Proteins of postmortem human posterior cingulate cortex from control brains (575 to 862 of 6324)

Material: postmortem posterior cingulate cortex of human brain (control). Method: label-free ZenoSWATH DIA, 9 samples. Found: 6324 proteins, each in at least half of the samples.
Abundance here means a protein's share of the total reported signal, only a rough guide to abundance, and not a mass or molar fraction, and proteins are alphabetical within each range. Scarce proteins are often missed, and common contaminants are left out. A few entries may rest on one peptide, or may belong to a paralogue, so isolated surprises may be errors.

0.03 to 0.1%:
gene	protein id	description
ANXA7	P20073	Annexin A7
BAG6	P46379	Large proline-rich protein BAG6
CTBP1	Q13363	C-terminal-binding protein 1
ETFB	P38117	Electron transfer flavoprotein subunit beta
GNAZ	P19086	Guanine nucleotide-binding protein G(z) subunit alpha
IDH3G	P51553	Isocitrate dehydrogenase [NAD] subunit gamma, mitochondrial
NCKAP1	Q9Y2A7	Nck-associated protein 1
NIPSNAP1	Q9BPW8	Protein NipSnap homolog 1
PSMA1	P25786	Proteasome subunit alpha type-1
RACK1	P63244	Small ribosomal subunit protein RACK1
RPS9	P46781	Small ribosomal subunit protein uS4
VPS29	Q9UBQ0	Vacuolar protein sorting-associated protein 29

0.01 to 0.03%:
gene	accession	protein name
ABCD3	P28288	ATP-binding cassette sub-family D member 3
ABHD10	Q9NUJ1	Palmitoyl-protein thioesterase ABHD10, mitochondrial
ABI2	Q9NYB9	Abl interactor 2
ACAT2	Q9BWD1	Acetyl-CoA acetyltransferase, cytosolic
ACLY	P53396	ATP-citrate synthase
ACTR2	P61160	Actin-related protein 2
ACTR3	P61158	Actin-related protein 3
ACYP2	P14621	Acylphosphatase-2
AFG3L2	Q9Y4W6	Mitochondrial inner membrane m-AAA protease component AFG3L2
AGK	Q53H12	Acylglycerol kinase, mitochondrial
AHCYL1	O43865	S-adenosylhomocysteine hydrolase-like protein 1
AHNAK	Q09666	Neuroblast differentiation-associated protein AHNAK
AHSA1	O95433	Activator of 90 kDa heat shock protein ATPase homolog 1
AK3	Q9UIJ7	GTP:AMP phosphotransferase AK3, mitochondrial
AK4	P27144	Adenylate kinase 4, mitochondrial
AKR1A1	P14550	Aldo-keto reductase family 1 member A1
ALAD	P13716	Delta-aminolevulinic acid dehydratase
ALCAM	Q13740	CD166 antigen
ALDH1L1	O75891	Cytosolic 10-formyltetrahydrofolate dehydrogenase
ALDH4A1	P30038	Delta-1-pyrroline-5-carboxylate dehydrogenase, mitochondrial
AP1G1	O43747	AP-1 complex subunit gamma-1
APOO	Q9BUR5	MICOS complex subunit MIC26
APP	P05067	Amyloid-beta precursor protein
ARFGAP1	Q8N6T3	ADP-ribosylation factor GTPase-activating protein 1
ARHGAP1	Q07960	Rho GTPase-activating protein 1
ARL3	P36405	ADP-ribosylation factor-like protein 3
ARL8B	Q9NVJ2	ADP-ribosylation factor-like protein 8B
ASAH1	Q13510	Acid ceramidase
ATP6AP2	O75787	Renin receptor
ATP8A1	Q9Y2Q0	Phospholipid-transporting ATPase IA
BDH1	Q02338	D-beta-hydroxybutyrate dehydrogenase, mitochondrial
BLVRB	P30043	Flavin reductase (NADPH)
BSN	Q9UPA5	Protein bassoon
CACNA2D1	P54289	Voltage-dependent calcium channel subunit alpha-2/delta-1
CACYBP	Q9HB71	Calcyclin-binding protein
CADM1	Q9BY67	Cell adhesion molecule 1
CALB2	P22676	Calretinin
CALR	P27797	Calreticulin
CAMK1D	Q8IU85	Calcium/calmodulin-dependent protein kinase type 1D
CAPNS1	P04632	Calpain small subunit 1
CCT2	P78371	T-complex protein 1 subunit beta
CCT6B	Q92526	T-complex protein 1 subunit zeta-2
CCT7	Q99832	T-complex protein 1 subunit eta
CD200	P41217	OX-2 membrane glycoprotein
CDK5	Q00535	Cyclin-dependent kinase 5
CHCHD3	Q9NX63	MICOS complex subunit MIC19
CHL1	O00533	Neural cell adhesion molecule L1-like protein
CMPK1	P30085	UMP-CMP kinase
CNTNAP2	Q9UHC6	Contactin-associated protein-like 2
COL4A2	P08572	Collagen alpha-2(IV) chain
CORO2B	Q9UQ03	Coronin-2B
COTL1	Q14019	Coactosin-like protein
COX7C	P15954	Cytochrome c oxidase subunit 7C, mitochondrial
CPNE5	Q9HCH3	Copine-5
CRYL1	Q9Y2S2	Lambda-crystallin homolog
CRYZ	Q08257	Quinone oxidoreductase
CSRP3	P50461	Cysteine and glycine-rich protein 3
CTNNA2	P26232	Catenin alpha-2
CUL5	Q93034	Cullin-5
DCLK1	O15075	Serine/threonine-protein kinase DCLK1
DCTN1	Q14203	Dynactin subunit 1
DCXR	Q7Z4W1	L-xylulose reductase
DDX39B	Q13838	Spliceosome RNA helicase DDX39B
DGLUCY	Q7Z3D6	D-glutamate cyclase, mitochondrial
DLG2	Q15700	Disks large homolog 2
DNAJB2	P25686	DnaJ homolog subfamily B member 2
DNAJC6	O75061	Auxilin
DYNC1I1	O14576	Cytoplasmic dynein 1 intermediate chain 1
DYNC1LI2	O43237	Cytoplasmic dynein 1 light intermediate chain 2
DYNLL2	Q96FJ2	Dynein light chain 2, cytoplasmic
ECH1	Q13011	Delta(3,5)-Delta(2,4)-dienoyl-CoA isomerase, mitochondrial
ECHDC2	Q86YB7	Enoyl-CoA hydratase domain-containing protein 2, mitochondrial
EIF4A1	P60842	Eukaryotic initiation factor 4A-I
ELAVL4	P26378	ELAV-like protein 4
ENOPH1	Q9UHY7	Enolase-phosphatase E1
EPB41L2	O43491	Band 4.1-like protein 2
EPDR1	Q9UM22	Mammalian ependymin-related protein 1
EPN1	Q9Y6I3	Epsin-1
ESD	P10768	S-formylglutathione hydrolase
ETFA	P13804	Electron transfer flavoprotein subunit alpha, mitochondrial
FAHD1	Q6P587	Oxaloacetate tautomerase FAHD1, mitochondrial
FGG	P02679	Fibrinogen gamma chain
FKBP4	Q02790	Peptidyl-prolyl cis-trans isomerase FKBP4
FLNA	P21333	Filamin-A
FLOT2	Q14254	Flotillin-2
FYN	P06241	Tyrosine-protein kinase Fyn
GABARAPL2	P60520	Gamma-aminobutyric acid receptor-associated protein-like 2
GABRA1	P14867	Gamma-aminobutyric acid receptor subunit alpha-1
GABRB2	P47870	Gamma-aminobutyric acid receptor subunit beta-2
GANAB	Q14697	Neutral alpha-glucosidase AB
GAP43	P17677	Neuromodulin
GET3	O43681	ATPase GET3
GIT1	Q9Y2X7	ARF GTPase-activating protein GIT1
GLO1	Q04760	Lactoylglutathione lyase
GLOD4	Q9HC38	Glyoxalase domain-containing protein 4
GNG7	O60262	Guanine nucleotide-binding protein G(I)/G(S)/G(O) subunit gamma-7
GPD2	P43304	Glycerol-3-phosphate dehydrogenase, mitochondrial
GPX1	P07203	Glutathione peroxidase 1
GRIA2	P42262	Glutamate receptor 2
GSR	P00390	Glutathione reductase, mitochondrial
GSS	P48637	Glutathione synthetase
GSTM2	P28161	Glutathione S-transferase Mu 2
H2AZ1/H2AZ2	P0C0S5	Histone H2A.Z
HADH	Q16836	Hydroxyacyl-coenzyme A dehydrogenase, mitochondrial
HAS1	Q92839	Hyaluronan synthase 1
HDHD2	Q9H0R4	Haloacid dehalogenase-like hydrolase domain-containing protein 2
HEPACAM	Q14CZ8	Hepatic and glial cell adhesion molecule
HNRNPA1	P09651	Heterogeneous nuclear ribonucleoprotein A1
HNRNPC	P07910	Heterogeneous nuclear ribonucleoproteins C1/C2
HNRNPR	O43390	Heterogeneous nuclear ribonucleoprotein R
HP1BP3	Q5SSJ5	Heterochromatin protein 1-binding protein 3
HSD17B10	Q99714	3-hydroxyacyl-CoA dehydrogenase type-2
HSPA12B	Q96MM6	Heat shock 70 kDa protein 12B
HSPH1	Q92598	Heat shock protein 105 kDa
ICAM5	Q9UMF0	Intercellular adhesion molecule 5
IGHA1	P01876	Immunoglobulin heavy constant alpha 1
IQSEC1	Q6DN90	IQ motif and SEC7 domain-containing protein 1
ISOC1	Q96CN7	Isochorismatase domain-containing protein 1
JAM3	Q9BX67	Junctional adhesion molecule C
KCNAB2	Q13303	Voltage-gated potassium channel subunit beta-2
KCTD12	Q96CX2	BTB/POZ domain-containing protein KCTD12
KIAA0513	O60268	Uncharacterized protein KIAA0513
KIF21A	Q7Z4S6	Kinesin-like protein KIF21A
KIF5B	P33176	Kinesin-1 heavy chain
KIF5C	O60282	Kinesin heavy chain isoform 5C
KPNB1	Q14974	Importin subunit beta-1
LAMP2	P13473	Lysosome-associated membrane glycoprotein 2
LETM1	O95202	Mitochondrial proton/calcium exchanger protein
LGALSL	Q3ZCW2	Galectin-related protein
LIN7A	O14910	Protein lin-7 homolog A
LMNB2	Q03252	Lamin-B2
LRPPRC	P42704	Leucine-rich PPR motif-containing protein, mitochondrial
LRRC47	Q8N1G4	Leucine-rich repeat-containing protein 47
LTA4H	P09960	Leukotriene A-4 hydrolase
MAP2K1	Q02750	Dual specificity mitogen-activated protein kinase kinase 1
MAPK10	P53779	Mitogen-activated protein kinase 10
MAPT	P10636	Microtubule-associated protein tau
MAT2B	Q9NZL9	Methionine adenosyltransferase 2 subunit beta
ME1	P48163	NADP-dependent malic enzyme
MICOS10	Q5TGZ0	MICOS complex subunit MIC10
MINK1	Q8N4C8	Misshapen-like kinase 1
MRAS	O14807	Ras-related protein M-Ras
MSN	P26038	Moesin
MT-ATP8	P03928	ATP synthase F(0) complex subunit 8
MT-ND2	P03891	NADH-ubiquinone oxidoreductase chain 2
MYH10	P35580	Myosin-10
MYH9	P35579	Myosin-9
MYO5A	Q9Y4I1	Unconventional myosin-Va
NAP1L4	Q99733	Nucleosome assembly protein 1-like 4
NAXD	Q8IW45	ATP-dependent (S)-NAD(P)H-hydrate dehydratase
NCALD	P61601	Neurocalcin-delta
NCAM2	O15394	Neural cell adhesion molecule 2
NCEH1	Q6PIU2	Neutral cholesterol ester hydrolase 1
NDRG3	Q9UGV2	Protein NDRG3
NDUFA12	Q9UI09	NADH dehydrogenase [ubiquinone] 1 alpha subcomplex subunit 12
NDUFA6	P56556	NADH dehydrogenase [ubiquinone] 1 alpha subcomplex subunit 6
NDUFB10	O96000	NADH dehydrogenase [ubiquinone] 1 beta subcomplex subunit 10
NDUFB4	O95168	NADH dehydrogenase [ubiquinone] 1 beta subcomplex subunit 4
NDUFB5	O43674	NADH dehydrogenase [ubiquinone] 1 beta subcomplex subunit 5, mitochondrial
NDUFC2	O95298	NADH dehydrogenase [ubiquinone] 1 subunit C2
NDUFS4	O43181	NADH dehydrogenase [ubiquinone] iron-sulfur protein 4, mitochondrial
NDUFS8	O00217	NADH dehydrogenase [ubiquinone] iron-sulfur protein 8, mitochondrial
NECAP1	Q8NC96	Adaptin ear-binding coat-associated protein 1
NPTX1	Q15818	Neuronal pentraxin-1
NRN1	Q9NPD7	Neuritin
NUDT3	O95989	Diphosphoinositol polyphosphate phosphohydrolase 1
OGDHL	Q9ULD0	2-oxoglutarate dehydrogenase-like, mitochondrial
OPA1	O60313	Dynamin-like GTPase OPA1, mitochondrial
OXR1	Q8N573	Oxidation resistance protein 1
P4HB	P07237	Protein disulfide-isomerase
PADI2	Q9Y2J8	Protein-arginine deiminase type-2
PAFAH1B3	Q15102	Platelet-activating factor acetylhydrolase IB subunit alpha1
PAICS	P22234	Bifunctional phosphoribosylaminoimidazole carboxylase/phosphoribosylaminoimidazole succinocarboxamide synthetase
PC	P11498	Pyruvate carboxylase, mitochondrial
PCDH9	Q9HC56	Protocadherin-9
PCYOX1	Q9UHG3	Prenylcysteine oxidase 1
PDCD6IP	Q8WUM4	Programmed cell death 6-interacting protein
PDHX	O00330	Pyruvate dehydrogenase protein X component, mitochondrial
PEX5L	Q8IYB4	PEX5-related protein
PFKL	P17858	ATP-dependent 6-phosphofructokinase, liver type
PGLS	O95336	6-phosphogluconolactonase
PGM2L1	Q6PCE3	Glucose 1,6-bisphosphate synthase
PIK3C3	Q8NEB9	Phosphatidylinositol 3-kinase catalytic subunit type 3
PIN1	Q13526	Peptidyl-prolyl cis-trans isomerase NIMA-interacting 1
PIP4K2B	P78356	Phosphatidylinositol 5-phosphate 4-kinase type-2 beta
PIP5K1C	O60331	Phosphatidylinositol 4-phosphate 5-kinase type-1 gamma
PLCB1	Q9NQ66	1-phosphatidylinositol 4,5-bisphosphate phosphodiesterase beta-1
PLPP3	O14495	Phospholipid phosphatase 3
PMP2	P02689	Myelin P2 protein
PPIB	P23284	Peptidyl-prolyl cis-trans isomerase B
PPME1	Q9Y570	Protein phosphatase methylesterase 1
PPP1CA	P62136	Serine/threonine-protein phosphatase PP1-alpha catalytic subunit
PPP1R7	Q15435	Protein phosphatase 1 regulatory subunit 7
PPP2R2A	P63151	Serine/threonine-protein phosphatase 2A 55 kDa regulatory subunit B alpha isoform
PPP3CB	P16298	Serine/threonine-protein phosphatase 2B catalytic subunit beta isoform
PPT1	P50897	Palmitoyl-protein thioesterase 1
PRAF2	O60831	PRA1 family protein 2
PRKAR2A	P13861	cAMP-dependent protein kinase type II-alpha regulatory subunit
PRKCG	P05129	Protein kinase C gamma type
PRPS1	P60891	Ribose-phosphate pyrophosphokinase 1
PRXL2A	Q9BRX8	Peroxiredoxin-like 2A
PSMA4	P25789	Proteasome subunit alpha type-4
PSMA7	O14818	Proteasome subunit alpha type-7
PSMB1	P20618	Proteasome subunit beta type-1
PTPN23	Q9H3S7	Tyrosine-protein phosphatase non-receptor type 23
PYGM	P11217	Glycogen phosphorylase, muscle form
RAB18	Q9NP72	Ras-related protein Rab-18
RAB5A	P20339	Ras-related protein Rab-5A
RAB5C	P51148	Ras-related protein Rab-5C
RAP1GDS1	P52306	Rap1 GTPase-GDP dissociation stimulator 1
RIDA	P52758	2-iminobutanoate/2-iminopropanoate deaminase
ROCK2	O75116	Rho-associated protein kinase 2
RPL10A	P62906	Large ribosomal subunit protein uL1
RPL15	P61313	Large ribosomal subunit protein eL15
RPL3	P39023	Large ribosomal subunit protein uL3
RPL4	P36578	Large ribosomal subunit protein uL4
RPL6	Q02878	Large ribosomal subunit protein eL6
RPL7A	P62424	Large ribosomal subunit protein eL8
RPL9	P32969	Large ribosomal subunit protein uL6
RPS15A	P62244	Small ribosomal subunit protein uS8
RPS3	P23396	Small ribosomal subunit protein uS3
RPS3A	P61247	Small ribosomal subunit protein eS1
RPS4X	P62701	Small ribosomal subunit protein eS4, X isoform
RPS8	P62241	Small ribosomal subunit protein eS8
RPSA	P08865	Small ribosomal subunit protein uS2
RUFY3	Q7L099	Protein RUFY3
S100B	P04271	Protein S100-B
SACM1L	Q9NTJ5	Phosphatidylinositol-3-phosphatase SAC1
SAMM50	Q9Y512	Sorting and assembly machinery component 50 homolog
SBDS	Q9Y3A5	Ribosome maturation protein SBDS
SCCPDH	Q8NBX0	Saccharopine dehydrogenase-like oxidoreductase
SEPTIN4	O43236	Septin-4
SH3BP1	Q9Y3L3	SH3 domain-binding protein 1
SH3GL3	Q99963	Endophilin-A3
SH3GLB2	Q9NR46	Endophilin-B2
SIRPB1	O00241	Signal-regulatory protein beta-1
SKP1	P63208	S-phase kinase-associated protein 1
SLC44A1	Q8WWI5	Choline transporter-like protein 1
SLC44A2	Q8IWA5	Choline transporter-like protein 2
SLC4A4	Q9Y6R1	Electrogenic sodium bicarbonate cotransporter 1
SLC6A11	P48066	Sodium- and chloride-dependent GABA transporter 3
SLC6A17	Q9H1V8	Sodium-dependent neutral amino acid transporter SLC6A17
SLC7A5	Q01650	Large neutral amino acids transporter small subunit 1
SNRNP200	O75643	U5 small nuclear ribonucleoprotein 200 kDa helicase
SNTA1	Q13424	Alpha-1-syntrophin
SNTB1	Q13884	Beta-1-syntrophin
SPTBN2	O15020	Spectrin beta chain, non-erythrocytic 2
SSBP1	Q04837	Single-stranded DNA-binding protein, mitochondrial
STIP1	P31948	Stress-induced-phosphoprotein 1
STK39	Q9UEW8	STE20/SPS1-related proline-alanine-rich protein kinase
STOM	P27105	Stomatin
STXBP6	Q8NFX7	Syntaxin-binding protein 6
SYN3	O14994	Synapsin-3
SYNGAP1	Q96PV0	Ras/Rap GTPase-activating protein SynGAP
TAGLN3	Q9UI15	Transgelin-3
TBCB	Q99426	Tubulin-folding cofactor B
TLN1	Q9Y490	Talin-1
TMEM65	Q6PI78	Transmembrane protein 65
TMT1A	Q9H8H3	Thiol S-methyltransferase TMT1A
TMX4	Q9H1E5	Thioredoxin-related transmembrane protein 4
TOLLIP	Q9H0E2	Toll-interacting protein
TOM1L2	Q6ZVM7	TOM1-like protein 2
TRAPPC5	Q8IUR0	Trafficking protein particle complex subunit 5
TRIM2	Q9C040	Tripartite motif-containing protein 2
TTYH1	Q9H313	Protein tweety homolog 1
TUBB2B	Q9BVA1	Tubulin beta-2B chain
TXNL1	O43396	Thioredoxin-like protein 1
UBE2V1	Q13404	Ubiquitin-conjugating enzyme E2 variant 1
UQCR10	Q9UDW1	Cytochrome b-c1 complex subunit 9
UTRN	P46939	Utrophin
VAPB	O95292	Vesicle-associated membrane protein-associated protein B/C
VTA1	Q9NP79	Vacuolar protein sorting-associated protein VTA1 homolog
WBP2	Q969T9	WW domain-binding protein 2
XPO1	O14980	Exportin-1
XRCC5	P13010	X-ray repair cross-complementing protein 5
YKT6	O15498	Synaptobrevin homolog YKT6